**Oryza sativa Os09g0115500 (CBS domain containing protein-like)**

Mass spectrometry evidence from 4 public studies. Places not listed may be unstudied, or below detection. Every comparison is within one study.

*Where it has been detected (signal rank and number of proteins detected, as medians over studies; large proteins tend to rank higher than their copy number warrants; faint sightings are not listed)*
• leaf (Oryza sativa with Schizotetranychus oryzae)  #290 of 510 (1 study)
• leaf  #2900 of 7500 (3 studies, 1300 to 3800)

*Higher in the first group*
• Schizotetranychus oryzae infestation vs control [leaves of greenhouse-grown Oryza sativa cv. Nipponbare plants]: 2.5× (n=3)